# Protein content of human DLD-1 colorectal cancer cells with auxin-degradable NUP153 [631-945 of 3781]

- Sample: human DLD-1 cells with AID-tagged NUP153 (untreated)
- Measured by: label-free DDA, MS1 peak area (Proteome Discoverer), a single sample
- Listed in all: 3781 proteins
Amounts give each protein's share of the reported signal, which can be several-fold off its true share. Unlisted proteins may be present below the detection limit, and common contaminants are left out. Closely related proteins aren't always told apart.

PLS3 (Plastin-3): 280 ppm; ATP5F1C (ATP synthase F(1) complex subunit gamma, mitochondrial): 280 ppm; NANS (N-acetylneuraminate-9-phosphate synthase): 270 ppm; RAB14 (Ras-related protein Rab-14): 270 ppm; CLIC4 (Chloride intracellular channel protein 4): 270 ppm; COPB1 (Coatomer subunit beta): 270 ppm; PPID (Peptidyl-prolyl cis-trans isomerase D): 270 ppm; RPL21 (Large ribosomal subunit protein eL21): 270 ppm; FUBP1 (Far upstream element-binding protein 1): 270 ppm; GSPT1 (Eukaryotic peptide chain release factor GTP-binding subunit ERF3A): 270 ppm; CAT (Catalase): 270 ppm; ATP6V1A (V-type proton ATPase catalytic subunit A): 270 ppm; ETF1 (Eukaryotic peptide chain release factor subunit 1): 270 ppm; ARPC3 (Actin-related protein 2/3 complex subunit 3): 270 ppm; ALDH9A1 (4-trimethylaminobutyraldehyde dehydrogenase): 270 ppm.
DNAJB1 (DnaJ homolog subfamily B member 1): 270 ppm; TOP1 (DNA topoisomerase 1): 270 ppm; LTA4H (Leukotriene A-4 hydrolase): 270 ppm; PKP2 (Plakophilin-2): 270 ppm; IDH2 (Isocitrate dehydrogenase [NADP], mitochondrial): 260 ppm; DKC1 (H/ACA ribonucleoprotein complex subunit DKC1): 260 ppm; CNN2 (Calponin-2): 260 ppm; FARSA (Phenylalanine--tRNA ligase alpha subunit): 260 ppm; DUT (Deoxyuridine 5'-triphosphate nucleotidohydrolase, mitochondrial): 260 ppm; TUBA1C (Tubulin alpha-1C chain): 260 ppm; SEC22B (Vesicle-trafficking protein SEC22b): 260 ppm; NHERF1 (Na(+)/H(+) exchange regulatory cofactor NHE-RF1): 260 ppm; FKBP1A (Peptidyl-prolyl cis-trans isomerase FKBP1A): 260 ppm; DLST (Dihydrolipoyllysine-residue succinyltransferase component of 2-oxoglutarate dehydrogenase complex, mitochondrial): 260 ppm; GRPEL1 (GrpE protein homolog 1, mitochondrial): 260 ppm.
KTN1 (Kinectin): 260 ppm; RPL34 (Large ribosomal subunit protein eL34): 260 ppm; NIBAN2 (Protein Niban 2): 260 ppm; EPHX1 (Epoxide hydrolase 1): 260 ppm; ADH5 (Alcohol dehydrogenase class-3): 260 ppm; PSMD4 (26S proteasome non-ATPase regulatory subunit 4): 260 ppm; FDFT1 (Squalene synthase): 260 ppm; CORO1B (Coronin-1B): 250 ppm; SMC3 (Structural maintenance of chromosomes protein 3): 250 ppm; PFAS (Phosphoribosylformylglycinamidine synthase): 250 ppm; RPS27A (Ubiquitin-ribosomal protein eS31 fusion protein): 250 ppm; DPP3 (Dipeptidyl peptidase 3): 250 ppm; SLC25A6 (ADP/ATP translocase 3): 250 ppm; SMC4 (Structural maintenance of chromosomes protein 4): 250 ppm; UBE2I (SUMO-conjugating enzyme UBC9): 250 ppm.
GLS (Glutaminase kidney isoform, mitochondrial): 250 ppm; TOMM34 (Mitochondrial import receptor subunit TOM34): 250 ppm; MYO6 (Unconventional myosin-VI): 250 ppm; SUCLA2 (Succinate--CoA ligase [ADP-forming] subunit beta, mitochondrial): 250 ppm; RTRAF (RNA transcription, translation and transport factor protein): 250 ppm; MYO1B (Unconventional myosin-Ib): 250 ppm; CAPRIN1 (Caprin-1): 250 ppm; RPA1 (Replication protein A 70 kDa DNA-binding subunit): 250 ppm; PFKP (ATP-dependent 6-phosphofructokinase, platelet type): 250 ppm; NUDC (Nuclear migration protein nudC): 250 ppm; GDPD3 (Lysophospholipase D GDPD3): 250 ppm; TMX1 (Thioredoxin-related transmembrane protein 1): 250 ppm; HMOX2 (Heme oxygenase 2): 250 ppm; CLTA (Clathrin light chain A): 250 ppm; RALY (RNA-binding protein Raly): 240 ppm.
SSR4 (Translocon-associated protein subunit delta): 240 ppm; GLOD4 (Glyoxalase domain-containing protein 4): 240 ppm; TMEM43 (Transmembrane protein 43): 240 ppm; CDH1 (Cadherin-1): 240 ppm; CAST (Calpastatin): 240 ppm; LETM1 (Mitochondrial proton/calcium exchanger protein): 240 ppm; GRHPR (Glyoxylate reductase/hydroxypyruvate reductase): 240 ppm; PPP1CB (Serine/threonine-protein phosphatase PP1-beta catalytic subunit): 240 ppm; PSPC1 (Paraspeckle component 1): 240 ppm; PABPC4 (Polyadenylate-binding protein 4): 240 ppm; SMC1A (Structural maintenance of chromosomes protein 1A): 240 ppm; BUB3 (Mitotic checkpoint protein BUB3): 240 ppm; EIF3J (Eukaryotic translation initiation factor 3 subunit J): 230 ppm; CTBP2 (C-terminal-binding protein 2): 230 ppm; SRSF10 (Serine/arginine-rich splicing factor 10): 230 ppm.
TES (Testin): 230 ppm; MTPN (Myotrophin): 230 ppm; DDX3X (ATP-dependent RNA helicase DDX3X): 230 ppm; TPD52L2 (Tumor protein D54): 230 ppm; CBX5 (Chromobox protein homolog 5): 230 ppm; PSME3 (Proteasome activator complex subunit 3): 230 ppm; EIF4G2 (Eukaryotic translation initiation factor 4 gamma 2): 230 ppm; MAT2A (S-adenosylmethionine synthase isoform type-2): 230 ppm; PSMD5 (26S proteasome non-ATPase regulatory subunit 5): 230 ppm; TOMM70 (Mitochondrial import receptor subunit TOM70): 230 ppm; API5 (Apoptosis inhibitor 5): 230 ppm; PABPC1 (Polyadenylate-binding protein 1): 230 ppm; CAPN2 (Calpain-2 catalytic subunit): 230 ppm; HEXB (Beta-hexosaminidase subunit beta): 230 ppm; SMU1 (WD40 repeat-containing protein SMU1): 230 ppm.
COX6B1 (Cytochrome c oxidase subunit 6B1): 230 ppm; ETHE1 (Persulfide dioxygenase ETHE1, mitochondrial): 230 ppm; CYB5R3 (NADH-cytochrome b5 reductase 3): 220 ppm; MTREX (Exosome RNA helicase MTR4): 220 ppm; MTCH2 (Mitochondrial carrier homolog 2): 220 ppm; ELOB (Elongin-B): 220 ppm; CTPS1 (CTP synthase 1): 220 ppm; ITGA2 (Integrin alpha-2): 220 ppm; PSPH (Phosphoserine phosphatase): 220 ppm; STT3A (Dolichyl-diphosphooligosaccharide--protein glycosyltransferase subunit STT3A): 220 ppm; GSN (Gelsolin): 220 ppm; PRPF40A (Pre-mRNA-processing factor 40 homolog A): 220 ppm; ACADVL (Very long-chain specific acyl-CoA dehydrogenase, mitochondrial): 220 ppm; NUDT5 (ADP-sugar pyrophosphatase): 220 ppm; PSMB7 (Proteasome subunit beta type-7): 220 ppm.
CIRBP (Cold-inducible RNA-binding protein): 220 ppm; COLGALT1 (Procollagen galactosyltransferase 1): 220 ppm; IPO4 (Importin-4): 220 ppm; APMAP (Adipocyte plasma membrane-associated protein): 220 ppm; U2SURP (U2 snRNP-associated SURP motif-containing protein): 220 ppm; NSFL1C (NSFL1 cofactor p47): 220 ppm; PDXK (Pyridoxal kinase): 220 ppm; PDLIM5 (PDZ and LIM domain protein 5): 220 ppm; ALYREF (THO complex subunit 4): 210 ppm; RBM25 (RNA-binding protein 25): 210 ppm; ANXA6 (Annexin A6): 210 ppm; SMCHD1 (Structural maintenance of chromosomes flexible hinge domain-containing protein 1): 210 ppm; VAPB (Vesicle-associated membrane protein-associated protein B/C): 210 ppm; NOP56 (Nucleolar protein 56): 210 ppm; EIF4H (Eukaryotic translation initiation factor 4H): 210 ppm.
ME2 (NAD-dependent malic enzyme, mitochondrial): 210 ppm; NUDT21 (Cleavage and polyadenylation specificity factor subunit 5): 210 ppm; TAF15 (TATA-binding protein-associated factor 2N): 210 ppm; BAG6 (Large proline-rich protein BAG6): 210 ppm; RAB5C (Ras-related protein Rab-5C): 210 ppm; NUP50 (Nuclear pore complex protein Nup50): 210 ppm; CDH17 (Cadherin-17): 210 ppm; METAP1 (Methionine aminopeptidase 1): 210 ppm; MOGS (Mannosyl-oligosaccharide glucosidase): 200 ppm; SUGT1 (Protein SGT1 homolog): 200 ppm; TPD52 (Tumor protein D52): 200 ppm; TJP1 (Tight junction protein 1): 200 ppm; GSTK1 (Glutathione S-transferase kappa 1): 200 ppm; NSF (Vesicle-fusing ATPase): 200 ppm; DNAJA1 (DnaJ homolog subfamily A member 1): 200 ppm.
RCC1 (Regulator of chromosome condensation): 200 ppm; EIF4A2 (Eukaryotic initiation factor 4A-II): 200 ppm; SGPL1 (Sphingosine-1-phosphate lyase 1): 200 ppm; GRSF1 (G-rich sequence factor 1): 200 ppm; SNRPE (Small nuclear ribonucleoprotein E): 200 ppm; SRPRB (Signal recognition particle receptor subunit beta): 200 ppm; BAG2 (BAG family molecular chaperone regulator 2): 200 ppm; APEH (Acylamino-acid-releasing enzyme): 200 ppm; U2AF1L5 (Splicing factor U2AF 35 kDa subunit-like protein): 200 ppm; FAU (Ubiquitin-like FUBI-ribosomal protein eS30 fusion protein): 200 ppm; ATXN10 (Ataxin-10): 200 ppm; HCFC1 (Host cell factor 1): 200 ppm; PGM1 (Phosphoglucomutase-1): 200 ppm; COPB2 (Coatomer subunit beta'): 200 ppm; DNAJC8 (DnaJ homolog subfamily C member 8): 200 ppm.
ABCF1 (ATP-binding cassette sub-family F member 1): 200 ppm; MYDGF (Myeloid-derived growth factor): 200 ppm; ADD1 (Alpha-adducin): 200 ppm; TMOD3 (Tropomodulin-3): 200 ppm; EEA1 (Early endosome antigen 1): 190 ppm; ARPC2 (Actin-related protein 2/3 complex subunit 2): 190 ppm; LBR (Delta(14)-sterol reductase LBR): 190 ppm; GDA (Guanine deaminase): 190 ppm; EIF2AK2 (Interferon-induced, double-stranded RNA-activated protein kinase): 190 ppm; JPT1 (Jupiter microtubule associated homolog 1): 190 ppm; VPS35 (Vacuolar protein sorting-associated protein 35): 190 ppm; TXNDC12 (Thioredoxin domain-containing protein 12): 190 ppm; PRMT5 (Protein arginine N-methyltransferase 5): 190 ppm; HSDL2 (Hydroxysteroid dehydrogenase-like protein 2): 190 ppm; HSD17B12 (Very-long-chain 3-oxoacyl-CoA reductase): 190 ppm.
PSMD8 (26S proteasome non-ATPase regulatory subunit 8): 190 ppm; LARS1 (Leucine--tRNA ligase, cytoplasmic): 190 ppm; PGAM5 (Serine/threonine-protein phosphatase PGAM5, mitochondrial): 190 ppm; GFM1 (Elongation factor G, mitochondrial): 190 ppm; RAB18 (Ras-related protein Rab-18): 190 ppm; CNPY2 (Protein canopy homolog 2): 190 ppm; TRIM25 (E3 ubiquitin/ISG15 ligase TRIM25): 190 ppm; UBE2K (Ubiquitin-conjugating enzyme E2 K): 190 ppm; UBA6 (Ubiquitin-like modifier-activating enzyme 6): 190 ppm; GSTM3 (Glutathione S-transferase Mu 3): 190 ppm; TXNDC17 (Thioredoxin domain-containing protein 17): 190 ppm; SUMO2 (Small ubiquitin-related modifier 2): 190 ppm; NDUFS1 (NADH-ubiquinone oxidoreductase 75 kDa subunit, mitochondrial): 190 ppm; GMFB (Glia maturation factor beta): 190 ppm; NCAPD2 (Condensin complex subunit 1): 190 ppm.
ATP1B3 (Sodium/potassium-transporting ATPase subunit beta-3): 190 ppm; NIPSNAP1 (Protein NipSnap homolog 1): 190 ppm; CYB5A (Cytochrome b5): 190 ppm; PPP2R2A (Serine/threonine-protein phosphatase 2A 55 kDa regulatory subunit B alpha isoform): 190 ppm; EEF1E1 (Eukaryotic translation elongation factor 1 epsilon-1): 190 ppm; SART3 (Spliceosome associated factor 3, U4/U6 recycling protein): 190 ppm; RRM1 (Ribonucleoside-diphosphate reductase large subunit): 190 ppm; UBR4 (E3 ubiquitin-protein ligase UBR4): 190 ppm; AP2M1 (AP-2 complex subunit mu): 180 ppm; ACTL6A (Actin-like protein 6A): 180 ppm; PSMD12 (26S proteasome non-ATPase regulatory subunit 12): 180 ppm; NT5E (5'-nucleotidase): 180 ppm; NUP93 (Nuclear pore complex protein Nup93): 180 ppm; DDX42 (ATP-dependent RNA helicase DDX42): 180 ppm; PPA2 (Inorganic pyrophosphatase 2, mitochondrial): 180 ppm.
DECR1 (2,4-dienoyl-CoA reductase [(3E)-enoyl-CoA-producing], mitochondrial): 180 ppm; AK3 (GTP:AMP phosphotransferase AK3, mitochondrial): 180 ppm; BLVRB (Flavin reductase (NADPH)): 180 ppm; UBE2N (Ubiquitin-conjugating enzyme E2 N): 180 ppm; UQCRB (Cytochrome b-c1 complex subunit 7): 180 ppm; PFDN6 (Prefoldin subunit 6): 180 ppm; LUC7L2 (Putative RNA-binding protein Luc7-like 2): 180 ppm; TOP2A (DNA topoisomerase 2-alpha): 180 ppm; RHOA (Transforming protein RhoA): 180 ppm; OGDH (2-oxoglutarate dehydrogenase complex component E1): 180 ppm; SUCLG1 (Succinate--CoA ligase [ADP/GDP-forming] subunit alpha, mitochondrial): 180 ppm; PDHB (Pyruvate dehydrogenase E1 component subunit beta, mitochondrial): 180 ppm; ATP6V1B2 (V-type proton ATPase subunit B, brain isoform): 180 ppm; DNPH1 (5-hydroxymethyl-dUMP N-hydrolase): 180 ppm; GET3 (ATPase GET3): 180 ppm.
SLC25A1 (Tricarboxylate transport protein, mitochondrial): 180 ppm; DRG1 (Developmentally-regulated GTP-binding protein 1): 180 ppm; RBM39 (RNA-binding protein 39): 180 ppm; IDH3A (Isocitrate dehydrogenase [NAD] subunit alpha, mitochondrial): 180 ppm; STUB1 (E3 ubiquitin-protein ligase CHIP): 180 ppm; AFG3L2 (Mitochondrial inner membrane m-AAA protease component AFG3L2): 180 ppm; ADD3 (Gamma-adducin): 180 ppm; DNAJC7 (DnaJ homolog subfamily C member 7): 180 ppm; PSMD6 (26S proteasome non-ATPase regulatory subunit 6): 180 ppm; BZW2 (eIF5-mimic protein 1): 180 ppm; HK2 (Hexokinase-2): 180 ppm; GNAI3 (Guanine nucleotide-binding protein G(i) subunit alpha-3): 180 ppm; IQGAP1 (Ras GTPase-activating-like protein IQGAP1): 180 ppm; NPC2 (NPC intracellular cholesterol transporter 2): 180 ppm; SH3BGRL3 (SH3 domain-binding glutamic acid-rich-like protein 3): 170 ppm.
NAA15 (N-alpha-acetyltransferase 15, NatA auxiliary subunit): 170 ppm; SEC23B (Protein transport protein Sec23B): 170 ppm; CSDE1 (Cold shock domain-containing protein E1): 170 ppm; HPRT1 (Hypoxanthine-guanine phosphoribosyltransferase): 170 ppm; ADRM1 (Proteasomal ubiquitin receptor ADRM1): 170 ppm; USP7 (Ubiquitin carboxyl-terminal hydrolase 7): 170 ppm; NEDD8 (Ubiquitin-like protein NEDD8): 170 ppm; MT-CO2 (Cytochrome c oxidase subunit 2): 170 ppm; PMPCA (Mitochondrial-processing peptidase subunit alpha): 170 ppm; TUBA4A (Tubulin alpha-4A chain): 170 ppm; ATP5F1D (ATP synthase F(1) complex subunit delta, mitochondrial): 170 ppm; SEC61A1 (Protein transport protein Sec61 subunit alpha isoform 1): 170 ppm; LRRC47 (Leucine-rich repeat-containing protein 47): 170 ppm; ITGA3 (Integrin alpha-3): 170 ppm; ATXN2L (Ataxin-2-like protein): 170 ppm.
EMD (Emerin): 170 ppm; TECR (Very-long-chain enoyl-CoA reductase): 170 ppm; MRPL12 (Large ribosomal subunit protein bL12m): 170 ppm; TMPO (Lamina-associated polypeptide 2, isoform alpha): 170 ppm; CNN3 (Calponin-3): 170 ppm; RPS27 (Small ribosomal subunit protein eS27): 170 ppm; DIAPH1 (Protein diaphanous homolog 1): 170 ppm; COPG1 (Coatomer subunit gamma-1): 170 ppm; TUBB6 (Tubulin beta-6 chain): 170 ppm; SRM (Spermidine synthase): 170 ppm; UFL1 (E3 UFM1-protein ligase 1): 170 ppm; GLRX3 (Glutaredoxin-3): 170 ppm; RANBP2 (E3 SUMO-protein ligase RanBP2): 170 ppm; SRPRA (Signal recognition particle receptor subunit alpha): 160 ppm; MTAP (S-methyl-5'-thioadenosine phosphorylase): 160 ppm.
RBM8A (RNA-binding protein 8A): 160 ppm; NQO1 (NAD(P)H dehydrogenase [quinone] 1): 160 ppm; S100P (Protein S100-P): 160 ppm; PDAP1 (28 kDa heat- and acid-stable phosphoprotein): 160 ppm; CGN (Cingulin): 160 ppm; SAR1A (Small COPII coat GTPase SAR1A): 160 ppm; ELOC (Elongin-C): 160 ppm; ECPAS (Proteasome adapter and scaffold protein ECM29): 160 ppm; RBMX (RNA-binding motif protein, X chromosome): 160 ppm; PSMB4 (Proteasome subunit beta type-4): 160 ppm; SEPTIN11 (Septin-11): 160 ppm; RO60 (RNA-binding protein RO60): 160 ppm; HNRNPR (Heterogeneous nuclear ribonucleoprotein R): 160 ppm; HNRNPH2 (Heterogeneous nuclear ribonucleoprotein H2): 160 ppm; DNM1L (Dynamin-1-like protein): 160 ppm.
ARHGAP18 (Rho GTPase-activating protein 18): 160 ppm; SPR (Sepiapterin reductase): 160 ppm; CHCHD3 (MICOS complex subunit MIC19): 160 ppm; UBA2 (SUMO-activating enzyme subunit 2): 160 ppm; RPL35A (Large ribosomal subunit protein eL33): 160 ppm; FSCN1 (Fascin): 160 ppm; G3BP2 (Ras GTPase-activating protein-binding protein 2): 160 ppm; FEN1 (Flap endonuclease 1): 160 ppm; OXCT1 (Succinyl-CoA:3-ketoacid coenzyme A transferase 1, mitochondrial): 150 ppm; TM9SF3 (Transmembrane 9 superfamily member 3): 150 ppm; ATP5MG (ATP synthase F(0) complex subunit g, mitochondrial): 150 ppm; MYBBP1A (Myb-binding protein 1A): 150 ppm; SERBP1 (SERPINE1 mRNA-binding protein 1): 150 ppm; BZW1 (eIF5-mimic protein 2): 150 ppm; IDH3B (Isocitrate dehydrogenase [NAD] subunit beta, mitochondrial): 150 ppm.
UBE2M (NEDD8-conjugating enzyme Ubc12): 150 ppm; RAE1 (mRNA export factor RAE1): 150 ppm; SLC7A5 (Large neutral amino acids transporter small subunit 1): 150 ppm; FAM136A (Protein FAM136A): 150 ppm; CARM1 (Histone-arginine methyltransferase CARM1): 150 ppm; SQSTM1 (Sequestosome-1): 150 ppm; ARPC4 (Actin-related protein 2/3 complex subunit 4): 150 ppm; EIF3G (Eukaryotic translation initiation factor 3 subunit G): 150 ppm; TWF1 (Twinfilin-1): 150 ppm; ATP5PB (ATP synthase peripheral stalk subunit b, mitochondrial): 150 ppm; MTHFD1L (Monofunctional C1-tetrahydrofolate synthase, mitochondrial): 150 ppm; CCDC47 (PAT complex subunit CCDC47): 150 ppm; SBDS (Ribosome maturation protein SBDS): 150 ppm; COPS2 (COP9 signalosome complex subunit 2): 150 ppm; NPM3 (Nucleoplasmin-3): 150 ppm.
SRSF5 (Serine/arginine-rich splicing factor 5): 150 ppm; PABPN1 (Polyadenylate-binding protein 2): 150 ppm; TRA2A (Transformer-2 protein homolog alpha): 150 ppm; PMPCB (Mitochondrial-processing peptidase subunit beta): 150 ppm; ARF4 (ADP-ribosylation factor 4): 150 ppm; PPT1 (Palmitoyl-protein thioesterase 1): 150 ppm; POLR2B (DNA-directed RNA polymerase II subunit RPB2): 150 ppm; SMS (Spermine synthase): 150 ppm; ADK (Adenosine kinase): 150 ppm; ACP1 (Low molecular weight phosphotyrosine protein phosphatase): 150 ppm; ILK (Scaffold protein ILK): 150 ppm; SNRNP40 (U5 small nuclear ribonucleoprotein 40 kDa protein): 150 ppm; NSDHL (Sterol-4-alpha-carboxylate 3-dehydrogenase, decarboxylating): 150 ppm; GSS (Glutathione synthetase): 150 ppm; LSM2 (U6 snRNA-associated Sm-like protein LSm2): 150 ppm.